# Proteins co-purifying with Strep-tagged LpxC from Escherichia coli grown at 30 °C

LpxC is the deacetylase that carries out the first committed step of lipid A synthesis, and the membrane protease FtsH degrades it faster when cells grow slowly, which keeps lipopolysaccharide and phospholipid production in balance. Strep-tagged LpxC was overproduced from a plasmid in an arginine- and lysine-auxotrophic BL21 strain grown at 30 °C, the slowest of three growth temperatures. It was purified on Strep-Tactin, and the proteins that came with it were compared with a purification from cells carrying the Strep-tag alone.

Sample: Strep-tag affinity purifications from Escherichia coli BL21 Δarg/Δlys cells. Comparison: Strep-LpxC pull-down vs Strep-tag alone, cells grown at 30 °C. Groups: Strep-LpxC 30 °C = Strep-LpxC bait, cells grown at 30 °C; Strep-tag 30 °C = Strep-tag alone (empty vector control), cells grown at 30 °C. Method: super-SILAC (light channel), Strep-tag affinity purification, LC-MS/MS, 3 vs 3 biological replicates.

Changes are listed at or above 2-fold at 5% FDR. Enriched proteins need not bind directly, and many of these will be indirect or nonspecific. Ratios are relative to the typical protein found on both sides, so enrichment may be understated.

Of 791 proteins tested, 294 were enriched.

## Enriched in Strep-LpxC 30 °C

| id | description | fold change | same direction in |
| --- | --- | --- | --- |
| EG10012 | cydC Glutathione, cysteine export permease/ATP-binding protein | 200× | 3/3 |
| EG12676 | bamA Outer membrane protein required for OM biogenesis | 96× | 3/3 |
| EG13693 | ybjX Function unknown, homologous to somA (S.t.) and virK (S.f.) | 91× | 3/3 |
| EG12373 | ygdH Function unknown, UPF0717 family | 72× | 3/3 |
| EG12271 | yiaD Multicopy suppressor of bamD, function unknown | 69× | 3/3 |
| EG10590 | metL Aspartokinase II-homoserine dehydrogenase II | 68× | 3/3 |
| EG12414 | gatA Galactitol-specific PTS system EIIA component | 68× | 3/3 |
| EG13492 | mipA MltA-interacting protein | 64× | 3/3 |
| EG12135 | ompX Outer membrane protein X | 64× | 3/3 |
| EG11083 | rapA RNA polymerase-associated, ATP-dependent RNA translocase | 62× | 3/3 |
| EG12088 | nuoH NADH:ubiquinone oxidoreductase subunit H, complex I | 57× | 3/3 |
| EG12273 | yiaF Probable lipoprotein, function unknown | 54× | 3/3 |
| EG11092 | crl Sigma factor-binding protein, stimulates RNAP holoenzyme formation | 54× | 3/3 |
| EG12048 | yejK Spermidine nucleoid-associated protein, function unknown | 52× | 3/3 |
| EG10201 | dacA D-alanine D-alanine carboxypeptidase PBP5, cell morphology | 52× | 3/3 |
| EG10649 | ndh Respiratory NADH dehydrogenase II | 51× | 3/3 |
| EG11407 | dadA D-amino acid dehydrogenase | 46× | 3/3 |
| EG10684 | pal Lipoprotein associated with peptidoglycan | 45× | 3/3 |
| EG10231 | dld D-lactate dehydrogenase | 44× | 3/3 |
| EG11569 | lptD LPS assembly OM complex LptDE, beta-barrel component | 43× | 3/3 |
| EG14091 | arnA UDP-glucuronate dehydrogenase and UDP-ara4N formyltransferase | 37× | 3/3 |
| EG11786 | yfiF Predicted methyltransferase, function unknown | 32× | 3/3 |
| EG10459 | hsdR Endonuclease R, host restriction of foreign DNA | 31× | 3/3 |
| EG12182 | yajG Probable lipoprotein, function unknown | 31× | 3/3 |
| EG10567 | manX Mannose permease, EIIAB component | 29× | 3/3 |
| EG11603 | ygiF Function unknown | 29× | 3/3 |
| EG10463 | degP Periplasmic, membrane-associated serine endoprotease | 28× | 3/3 |
| EG12799 | mlaD Putative phospholipid-binding protein, signal-anchored | 28× | 3/3 |
| EG11623 | sdaB L-Serine deaminase II | 26× | 3/3 |
| EG10658 | bamC Tandem domain lipoprotein in BamABCDE OM biogenesis complex | 26× | 3/3 |
| EG12614 | yhcB Complexed with cytochrome bd oxidase, function unknown | 26× | 3/3 |
| EG13699 | ycaO Ribosomal protein S12 methylthiotransferase accessory factor | 26× | 3/3 |
| EG10766 | secY SecYEG inner membrane translocon core subunit | 26× | 3/3 |
| EG11621 | metN ABC transporter ATPase, L,D-methionine uptake | 25× | 3/3 |
| EG10015 | rodZ Cytoskeletal protein required for MreB assembly | 25× | 3/3 |
| EG10203 | dacC D-alanine D-alanine carboxypeptidase PBP6 | 25× | 3/3 |
| EG10529 | lepA Back-translocating Elongation Factor EF4, GTPase | 25× | 3/3 |
| EG10375 | mnmG 5-methylaminomethyl-2-thiouridine modification at tRNA U34 | 21× | 3/3 |
| EG10091 | asnA Asparagine synthase A | 21× | 3/3 |
| EG10424 | gyrB DNA gyrase, subunit B | 21× | 3/3 |
| EG10184 | cysB Transcriptional activator for the Cys regulon | 20× | 3/3 |
| EG10433 | hemX Uroporphyrinogen III methyltransferase | 19× | 3/3 |
| EG11612 | proP Proline/betaine permease, minor | 19× | 3/3 |
| EG10823 | recA General recombination and DNA repair | 18× | 3/3 |
| EG10740 | plsB Glycerol-3-phosphate acyltransferase | 18× | 3/3 |
| EG10801 | putA Proline dehydrogenase and repressor for the putAP divergon | 17× | 3/3 |
| EG12801 | mlaF Probable ABC phospholipid transporter ATP-binding protein | 17× | 3/3 |
| EG11680 | lptB LPS export ABC transporter ATP-binding protein | 17× | 3/3 |
| EG10687 | parE Topoisomerase IV, subunit B, ATP-dependent, type II | 17× | 3/3 |
| EG10587 | metH Methionine synthase, cobalamin-dependent | 17× | 3/3 |
| EG11914 | eptC LPS heptose I phosphoethanolamine transferase | 17× | 3/3 |
| EG10281 | fadR Repressor/activator for fatty acid metabolism regulon | 17× | 3/3 |
| EG11897 | rpoE RNA polymerase subunit, extracytoplasmic stress sigma E | 16× | 3/3 |
| EG11703 | acrA AcrAB-TolC multidrug efflux pump | 16× | 3/3 |
| EG10528 | lamB Maltoporin, maltose high-affinity uptake system | 16× | 3/3 |
| EG13391 | yeeX Function unknown, UPF0265 family | 16× | 3/3 |
| EG10156 | clpA ATPase subunit of ClpAP ATP-dependent protease | 15× | 3/3 |
| EG11293 | lolB OM lipoprotein required for localization of lipoproteins | 15× | 3/3 |
| EG11801 | hybC Hydrogenase 2 | 15× | 3/3 |
| EG11473 | ubiE Ubiquinone/menaquinone biosynthesis methyltransferase | 15× | 3/3 |
| EG11746 | panC Pantothenate synthase, dimeric | 14× | 3/3 |
| EG12612 | degQ Periplasmic serine endoprotease | 13× | 3/3 |
| EG11456 | wecE Lipid III biosynthesis | 13× | 3/3 |
| EG10619 | murC UDP-N-acetylmuramate:L-alanine ligase | 13× | 3/3 |
| EG12903 | yheS Mutant increases recombinant antibody periplasmic production | 12× | 3/3 |
| EG12819 | yhcM Function unknown | 12× | 3/3 |
| EG13560 | yagU Required for acid resistance, inner membrane protein, DUF1440 family | 12× | 3/3 |
| EG10235 | dnaA DNA synthesis initiator and global transcription regulator | 12× | 3/3 |
| EG12218 | dcrB Probable lipoprotein required for phage C1 adsorption | 12× | 3/3 |
| EG11306 | lipA Lipoyl synthase, iron-sulfur protein | 11× | 3/3 |
| EG14207 | der Multicopy suppressor of ftsJ, GTPase, ribosome biogenesis | 11× | 3/3 |
| EG11318 | fabG beta-Ketoacyl-ACP reductase | 9.9× | 3/3 |
| EG10613 | msbA Lipid exporter, fused permease and ATPase components | 9.8× | 3/3 |
| EG10709 | pheS Phenylalanine--tRNA ligase, alpha-subunit | 9.7× | 3/3 |
| EG10103 | atpF ATP synthase subunit b, membrane-bound, F0 sector | 9.6× | 3/3 |
| EG10859 |  | 9.6× | 3/3 |
| EG11504 | metQ Periplasmic methionine binding lipoprotein | 9.5× | 3/3 |
| EG10179 | cyoB Cytochrome o oxidase subunit I, quinone-binding domain | 9.5× | 3/3 |
| EG12380 | gntT High-affinity gluconate transport | 9.4× | 3/3 |
| EG10746 | polA DNA polymerase I | 9.4× | 3/3 |
| EG10586 | metG Methionine--tRNA ligase | 9.4× | 3/3 |
| EG11403 | ppx Exopolyphosphatase | 8.7× | 3/3 |
| EG10568 | manY Mannose permease, EIIC component | 8.7× | 3/3 |
| EG10338 | cra Catabolite repressor-activator | 8.7× | 3/3 |
| EG10249 | dsdA D-serine dehydratase | 8.5× | 3/3 |
| EG13406 | wzzB Regulator of lipopolysaccharide O-chain length | 8.5× | 3/3 |
| EG13452 | trmJ tRNA mC32,mU32 2-O-methyltransferase, SAM-dependent | 8.5× | 3/3 |
| EG12142 | sdaC Serine:H+ symport permease, threonine-insensitive | 8.4× | 3/3 |
| EG10436 | hflK Membrane bound protease complex with FtsH and HflC | 8.3× | 3/3 |
| EG10807 | pyrD Dihydroorotate dehydrogenase, UMP biosynthesis | 8.3× | 3/3 |
| EG10791 | purC Phosphoribosyl-aminoimidazole-succinocarboxamide synthase | 8.3× | 3/3 |
| EG12178 | dsbD Transmembrane protein-disulfide reductase, transfers electrons from cytoplasmic thioredoxin to the periplasm | 8.3× | 3/3 |
| EG11916 | yjaG Function unknown | 8.3× | 3/3 |
| EG10215 | deaD ATP-dependent RNA helicase, 50S ribosomal subunit biogenesis | 8.3× | 3/3 |
| EG11531 | cfa Cyclopropane fatty acid synthase | 8.2× | 2/2 |
| EG14018 | kdgR Regulator of kdgK, kdgT, eda | 8.2× | 3/3 |
| EG11506 | ftsH ATP-dependent membrane protease, complexed with HflCK | 8.2× | 3/3 |
| EG11476 | ubiB Required for octaprenylphenol hydroxylation, the first step of ubiquinone synthesis | 8.1× | 3/3 |
| EG11615 | basR Response regulator for Lipid A modification genes | 7.9× | 3/3 |
| EG10735 | phoU Negative regulator of pho regulon | 7.7× | 3/3 |
| EG10956 | sohB Multicopy suppressor of htrA(degP) | 7.7× | 3/3 |
| EG10844 | rhlB ATP-dependent RNA helicase | 7.6× | 3/3 |
| EG12095 | secG SecYEG inner membrane translocon secA-interacting subunit | 7.5× | 3/3 |
| EG10068 | argG Argininosuccinate synthase | 7.4× | 3/3 |
| EG11011 | tolR Colicin import | 7.3× | 3/3 |
| EG10173 | cydA Cytochrome d (bd-I) terminal oxidase subunit I | 7.2× | 3/3 |
| EG10598 | minE Blocks MinCD inhibition of FtsZ polymerization at cell center | 7.2× | 3/3 |
| EG10300 | ffh Signal Recognition Particle (SRP) protein, with 4.5S RNA | 7.1× | 3/3 |
| EG10435 | hflC Membrane bound protease complex, with FtsH and HflK | 7× | 3/3 |
| EG12130 | hscA Hsc66, DnaK-like chaperone, specific for IscU | 7× | 3/3 |
| EG13759 | ydcP Function unknown, U32 peptidase family | 7× | 3/3 |
| EG10277 | fabH beta-Ketoacyl-ACP synthase III | 6.9× | 3/3 |
| EG12343 | yjjK Predicted ABC transporter, ATP-binding protein | 6.9× | 3/3 |
| EG12082 | nuoA NADH:ubiquinone oxidoreductase subunit A, complex I | 6.8× | 3/3 |
| EG12418 | gatZ Tagatose bisphosphate aldolase GatYZ subunit | 6.6× | 3/3 |
| EG10902 | rpsC 30S ribosomal subunit protein S3 | 6.6× | 3/3 |
| EG10968 | sppA Protease IV, signal peptide peptidase | 6.5× | 3/3 |
| EG13325 | ybiT Function unknown, ABC transporter family | 6.3× | 3/3 |
| EG10936 | secA Preprotein translocase secAYEG receptor/ATPase subunit | 6.3× | 3/3 |
| EG12932 | yhgF Predicted transcription accessory factor, function unknown | 6.2× | 3/3 |
| EG10945 | serB Phosphoserine phosphatase | 6.1× | 3/3 |
| EG11701 | udk Uridine/cytidine kinase | 6.1× | 3/3 |
| EG13273 | thiI tRNA s(4)U8 sulfurtransferase, activated by IscS | 6× | 3/3 |
| EG13134 | uup DNA-binding ATPase involved in replication | 6× | 3/3 |
| EG10798 | purM Phosphoribosyl-aminoimidazole (AIR) synthase | 5.9× | 3/3 |
| EG13324 | ybiS L,D-transpeptidase linking Lpp to murein, periplasmic | 5.9× | 3/3 |
| EG10915 | rpsP 30S ribosomal subunit protein S16 | 5.9× | 3/3 |
| EG10618 | mukB Chromosome condensin MukBEF, ATPase and DNA-binding subunit | 5.9× | 3/3 |
| EG10931 | sdhA Succinate dehydrogenase (SQR) flavoprotein subunit | 5.8× | 3/3 |
| EG10178 | cyoA Cytochrome o oxidase subunit II, lipoprotein | 5.8× | 3/3 |
| EG10092 | asnB Asparagine synthase B [glutamine-hydrolyzing] | 5.5× | 3/3 |
| EG10240 | dnaJ DnaK co-chaperone HSP40 | 5.4× | 3/3 |
| EG13252 | queC 7-cyano-7-deazaguanine (preQ0) synthase | 5.4× | 3/3 |
| EG12084 | nuoC NADH:ubiquinone oxidoreductase, fused CD subunit, complex I | 5.4× | 3/3 |
| EG12516 | ytfP Gamma-glutamyl cyclotransferase (GGCT) domain protein, function unknown | 5.3× | 3/3 |
| EG12503 | fklB FKBP-type peptidyl-prolyl cis-trans isomerase | 5.3× | 3/3 |
| EG11008 | tolB Uptake of group A colicins, mutants are tolerant to colicins E1-3, A, and K | 5.3× | 3/3 |
| EG10458 | hsdM DNA methyltransferase M, host modification of foreign DNA | 5.2× | 3/3 |
| EG12788 | yhbS Predicted acetyltransferase | 5.2× | 3/3 |
| EG10402 | gltA Citrate synthase | 5.2× | 3/3 |
| EG13478 | rimO Ribosomal protein S12 methylthiotransferase | 5.2× | 3/3 |
| EG10822 | rcsC Negative regulatory gene for capsule (colanic acid) synthesis | 5.2× | 3/3 |
| EG10597 | minD Inhibition of FtsZ ring polymerization | 5.2× | 3/3 |
| EG12457 | ydgA Required for swarming phenotype, DUF945 family | 5.1× | 3/3 |
| EG14020 | msrC Free methionine-(R)-sulfoxide reductase | 5.1× | 3/3 |
| EG20264 | flgH Flagellar synthesis, basal body L-ring lipoprotein | 5.1× | 3/3 |
| EG11354 | emrA EmrAB-TolC multidrug resistance pump | 5× | 3/3 |
| EG10686 | parC Topoisomerase IV, subunit A, ATP-dependent, type II | 5× | 3/3 |
| EG10669 | ompA Outer membrane protein A | 5× | 3/3 |
| EG13183 | ydbK Probable pyruvate-flavodoxin oxidoreductase | 5× | 3/3 |
| EG13249 | ppiD Periplasmic folding chaperone, has an inactive PPIase domain | 4.9× | 3/3 |
| EG11178 | rbfA Ribosome binding factor required for efficient processing of 16s rRNA | 4.8× | 3/3 |
| EG10608 | mreB Cell wall structural actin-like protein in MreBCD complex | 4.8× | 3/3 |
| EG10218 | dedD Membrane-anchored periplasmic protein involved in septation | 4.8× | 2/2 |
| EG10398 | glpK Glycerol kinase | 4.8× | 3/3 |
| EG13578 | wcaN Putative regulatory subunit for GalU | 4.8× | 3/3 |
| EG11539 | pyrH Uridylate kinase | 4.7× | 3/3 |
| EG10707 | pheA Phenylalanine synthesis, bifunctional: chorismate mutase (N) and prephenate dehydratase (central) | 4.7× | 3/3 |
| EG10347 | ftsZ Septal ring GTPase required for cell division and growth | 4.6× | 3/3 |
| EG12069 | mqo Malate oxidoreductase | 4.6× | 3/3 |
| EG10317 | fis Transcriptional activator for rRNA operons, bends DNA | 4.5× | 3/3 |
| EG10107 | avtA Valine--pyruvate aminotransferase 1 | 4.4× | 3/3 |
| EG10748 | mrcA Murein polymerase, PBP1A | 4.4× | 3/3 |
| EG10346 | ftsY Signal recognition particle (SRP) receptor, GTPase | 4.3× | 3/3 |
| EG13990 | ydjN Predicted symporter, function unknown | 4.3× | 3/3 |
| EG11704 | acrB AcrAB-TolC multidrug efflux pump | 4.3× | 3/3 |
| EG10283 | fbp Fructose-1,6-bisphosphatase | 4.2× | 3/3 |
| EG10909 | rpsJ 30S ribosomal subunit protein S10 | 4.1× | 3/3 |
| EG10768 | proB Glutamate 5-kinase, proline biosynthesis | 4.1× | 3/3 |
| EG10901 | rpsB 30S ribosomal subunit protein S2 | 4.1× | 3/3 |
| EG11361 | asmA Suppressor of OmpF assembly mutants | 4.1× | 3/3 |
| EG11618 | baeR Response regulator for mdtABCD, acrD and spy | 4× | 3/3 |
| EG12089 | nuoI NADH:ubiquinone oxidoreductase subunit I, complex I | 4× | 3/3 |
| EG11358 | murA UDP-N-acetylglucosamine enoylpyruvyl transferase | 3.9× | 3/3 |
| EG11192 | yicC Function unknown, UPF0701 family | 3.9× | 3/3 |
| EG11042 | tyrR TyrR regulon repressor or activator | 3.9× | 3/3 |
| EG10340 | ftsE ATP-binding protein associated with the inner membrane via FtsX | 3.8× | 3/3 |
| EG11624 | artP Arginine ABC transporter ATP-binding protein | 3.8× | 3/3 |
| EG10672 | ompR Response regulator for osmoregulation | 3.8× | 3/3 |
| EG10896 | rpoD RNA polymerase subunit, sigma 70, initiates transcription | 3.8× | 3/3 |
| EG10605 | mrcB Murein polymerase, PBP1B | 3.7× | 3/3 |
| EG11619 | mfd Transcription repair coupling factor | 3.7× | 3/3 |
| EG11428 | sthA Soluble pyridine nucleotide transhydrogenase | 3.7× | 3/3 |
| EG13988 | yniC 2-deoxyglucose-6-P phosphatase | 3.7× | 3/3 |
| EG10966 | spoT ppGpp 3-pyrophosphohydrolase and ppGpp synthase II | 3.7× | 3/3 |
| EG10785 | pth Peptidyl-tRNA hydrolase | 3.6× | 3/3 |
| EG10671 | ompF Outer membrane porin F | 3.6× | 3/3 |
| EG14222 | bamD TPR-repeat lipoprotein required for OM biogenesis | 3.5× | 3/3 |
| EG12295 | yibN Predicted rhodanese, function unknown | 3.5× | 3/3 |
| EG10105 | atpH ATP synthase subunit delta, membrane-bound, F1 sector | 3.4× | 3/3 |
| EG10759 | ppsA Phosphoenolpyruvate synthase | 3.4× | 3/3 |
| EG10423 | gyrA DNA gyrase, subunit A | 3.3× | 3/3 |
| EG10409 | glyQ Glycine--tRNA ligase, alpha-subunit | 3.3× | 3/3 |
| EG12114 | prfC Peptide chain release factor 3, RF-3 | 3.2× | 3/3 |
| EG11043 | tyrS Tyrosine--tRNA ligase | 3.2× | 3/3 |
| EG10625 | mutS Methyl-directed mismatch repair protein | 3.2× | 3/3 |
| EG12254 | yhjJ Secreted protease homolog, function unknown | 3.2× | 3/3 |
| EG11035 | tsx Outer membrane channel for nucleosides | 3.2× | 3/3 |
| EG12591 | opgB Phosphoglycerol transferases I and II, OPG biolsynthesis | 3.1× | 3/3 |
| EG10011 | yaaA Peroxide resistance protein, lowers intracellular iron | 3.1× | 3/3 |
| EG11079 | ribF Riboflavin kinase and FAD synthase, riboflavin biosynthesis | 3.1× | 3/3 |
| EG10904 | rpsE 30S ribosomal subunit protein S5 | 3.1× | 3/3 |
| EG10932 | sdhB Succinate dehydrogenase (SQR) iron-sulfur protein | 3.1× | 3/3 |
| EG10164 | crp cAMP-activated global transcription factor | 3× | 3/3 |
| EG13407 | ugd UDP-glucose 6-dehydrogenase | 3× | 3/3 |
| EG11009 | tolC Outer membrane factor (OMF) of tripartite efflux pumps | 3× | 3/3 |
| EG11620 |  | 3× | 3/3 |
| EG13869 | ghrA Glyoxylate/hydroxypyruvate reductase A | 3× | 3/3 |
| EG10997 | mnmE GTPase required for 5-methylaminomethyl-2-thiouridine modification at tRNA U34 | 2.9× | 3/3 |
| EG10453 | hisS Histidine--tRNA ligase | 2.9× | 3/3 |
| EG11837 | typA GTPase, regulatory, ribosome-associated | 2.9× | 3/3 |
| EG10609 | mreC Cell division and growth | 2.9× | 3/3 |
| EG10760 | prc Periplasmic carboxy-terminal protease with specificity for non-polar C-termini | 2.8× | 3/3 |
| EG11390 | uspA Global regulatory gene for stress response | 2.8× | 3/3 |
| EG12586 | yjiY Predicted transporter, function unknown | 2.7× | 3/3 |
| EG10025 | aceF Pyruvate dehydrogenase, dihydrolipoamide acetyltransferase E2 | 2.7× | 3/3 |
| EG10238 | dnaE DNA polymerase III, alpha subunit | 2.7× | 3/3 |
| EG10774 | prs Phosphoribosylpyrophosphate synthase | 2.7× | 3/3 |
| EG13871 | ycdY YcdX chaperone | 2.6× | 3/3 |
| EG10410 | glyS Glycine--tRNA ligase, beta-subunit | 2.6× | 3/3 |
| EG10981 | sucC Succinyl CoA synthase beta-subunit | 2.6× | 3/3 |
| EG10064 | argB N-acetylglutamate kinase | 2.6× | 3/3 |
| EG10543 | lpd Lipoamide dehydrogenase, NADH-dependent | 2.6× | 3/3 |
| EG12401 | rlmN 23S rRNA m(2)A2503, tRNA m(2)A37 methyltransferase, SAM-dependent | 2.6× | 3/3 |
| EG11197 | yidC Membrane protein insertase | 2.5× | 3/3 |
| EG10745 | pntB Proton-translocating NAD(P) transhydrogenase, beta subunit | 2.5× | 3/3 |
| EG10561 | malQ Amylomaltase | 2.5× | 3/3 |
| EG10938 | secD SecDFyajC inner membrane secretion protein complex subunit | 2.5× | 3/3 |
| EG11553 | glmM Phosphoglucosamine mutase | 2.5× | 3/3 |
| EG10104 | atpG ATP synthase subunit gamma, membrane-bound, F1 sector | 2.4× | 3/3 |
| EG10980 | sucB 2-oxoglutarate dehydrogenase, E2 component | 2.4× | 3/3 |
| EG13011 | yqhA Function unknown, predicted inner membrane protein, UPF0114 family | 2.3× | 3/3 |
| EG11647 | accA Acetyl-CoA carboxylase, carboxyltransferase alpha subunit | 2.3× | 3/3 |
| EG12320 | yadG ABC family transporter ATPase, function unknown | 2.2× | 3/3 |
| EG10034 | alaS Alanine--tRNA ligase | 2.2× | 3/3 |
| EG10868 | rplE 50S ribosomal subunit protein L5 | 2.2× | 3/3 |
| EG11001 | thrS Threonine--tRNA ligase, autogenously regulated | 2.2× | 3/3 |
| EG10930 | sdaA L-Serine deaminase I | 2.1× | 3/3 |
| EG10159 | clpX ATPase subunit of ClpXP protease | 2.1× | 3/3 |
| EG10621 | murE meso-diaminopimelate adding enzyme | 2× | 3/3 |
| EG11039 | tyrA Tyrosine synthesis: chorismate mutase/prephenate dehydrogenase | 2× | 3/3 |
| EG13969 | ydiJ Predicted FAD-linked oxidoreductase, function unknown | 2× | 3/3 |

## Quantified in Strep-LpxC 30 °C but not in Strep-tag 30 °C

| gene or accession | description | replicates detected |
| --- | --- | --- |
| EG11963 | lldD L-lactate dehydrogenase, FMN dependent | 3/3 |
| EG10558 | malK Maltose transport complex, ATP-binding subunit | 3/3 |
| EG13999 | astC Succinylornithine transaminase, arginine catabolism | 3/3 |
| EG12127 | treB Trehalose permease PTS EIIBC component | 3/3 |
| EG10635 | nagE PTS system EIIABC(Nag) component | 3/3 |
| EG14273 | flhA Flagellar export pore protein, integral membrane protein | 3/3 |
| EG12434 | ygiM SH3 domain protein, function unknown | 3/3 |
| EG11613 | eptA Lipid A phosphoethanolamine transferase, associated with polymyxin resistance | 3/3 |
| EG12781 | yraP OM lipoprotein, function unknown, mutant is SDS-sensitive | 3/3 |
| EG10933 | sdhC Succinate dehydrogenase (SQR) cytochrome b556 | 3/3 |
| EG13440 | lolD LolA-dependent release of lipoproteins from inner membrane | 3/3 |
| EG11858 | fdoG Formate dehydrogenase-O, selenopeptide, aerobic | 3/3 |
| EG10615 | mtlA Mannitol-specific Enzyme IIABC of PTS transport system | 3/3 |
| EG12525 | mgtA Magnesium transporter, ATP-dependent | 3/3 |
| EG10391 | glpA Anaerobic glycerol-3-phosphate dehydrogenase subunit A | 3/3 |
| EG14238 | ylaC Inner membrane protein, DUF1449 family, function unknown | 3/3 |
| EG13755 | ydcL Novel verified lipoprotein, function unknown | 3/3 |
| EG10569 | manZ Mannose permease, EIID component | 3/3 |
| EG14166 | yfeY RpoE-regulated lipoprotein, function unknown | 3/3 |
| EG11007 | tolA Tolerance to group A colicins, single-stranded filamentous DNA phage | 3/3 |
| EG11252 | mukE Chromosome condensin MukBEF, MukE localization factor | 3/3 |
| EG12146 | yhbJ Adaptor protein RapZ for GlmZ/GlmY sRNA degradation | 3/3 |
| EG10678 | oppF Oligopeptide transport, ATP-binding protein | 3/3 |
| EG12416 | gatC Galactitol-specific PTS system EIIC component | 3/3 |
| EG11967 | flgK Flagellar synthesis, hook-associated protein | 3/3 |
| EG14322 | tatB Protein translocase, Sec-independent | 3/3 |
| EG14069 | thiM Hydroxyethylthiazole kinase | 3/3 |
| EG14075 | lpxT Lipid A 1-diphosphate synthase | 3/3 |
| EG12259 | bcsB Cellulose synthase, regulatory subunit | 3/3 |
| EG13097 | yqeF Acetyl-CoA acetyltransferase homolog, function unknown | 3/3 |
| EG12778 | lpoA OM lipoprotein stimulator of MrcA transpeptidase | 3/3 |
| EG10170 | cyaA Adenylate cyclase | 3/3 |
| EG13439 | lolC LolA-dependent release of lipoproteins from inner membrane | 3/3 |
| EG10188 | cysG Siroheme synthase, multifunctional enzyme | 3/3 |
| EG10245 | dnaX DNA polymerase III holoenzyme, tau and gamma ATPase subunits | 3/3 |
| EG10030 | add Adenosine deaminase | 3/3 |
| EG11458 | wecG UDP-ManNAcA transferase | 3/3 |
| EG12691 | yciM TPR-repeats-containing protein, function unknown | 3/3 |
| EG11971 | nupC Nucleoside transporter, except guanosine | 3/3 |
| EG11251 | ychA Salmonella sirB1 ortholog, function unknown | 3/3 |
| EG20265 | flgI Basal body P-ring flagellar protein | 3/3 |
| EG11759 | yciK Predicted oxidoreductase, COG1028 family | 3/3 |
| EG10855 | lptE LPS assembly OM complex LptDE, LPS-binding lipoprotein component | 3/3 |
| EG10854 | rlpA Septal ring protein, suppressor of prc, minor lipoprotein | 3/3 |
| EG10449 | hisG ATP-phosphoribosyltransferase | 3/3 |
| EG13986 | yniA Function unknown | 3/3 |
| EG10286 | fecA Outer membrane ferric citrate receptor | 3/3 |
| EG10336 | fruA Fructose permease, PTS Enzyme IIBC component | 3/3 |
| EG12215 | zntA Zn(II), Cd(II), and Pb(II) translocating P-type ATPase | 3/3 |
| EG10345 | ftsX Integral membrane protein invoved in cell division | 3/3 |
| EG10622 | murF D-alanyl:D-alanine adding enzyme | 3/3 |
| EG14169 | zipA FtsZ stabilizer | 3/3 |

Many of the enriched proteins belong to the cell envelope: BamA of the outer-membrane assembly machinery, the LPS transporter LptD, Pal, the periplasmic protease DegP and the lipid A-modifying enzymes ArnA and EptA. Respiratory-chain components such as NuoH, Ndh and SdhC are also enriched. Co-purification with an overproduced bait does not show direct binding, and very large fold changes partly reflect how little protein the empty-tag control yields.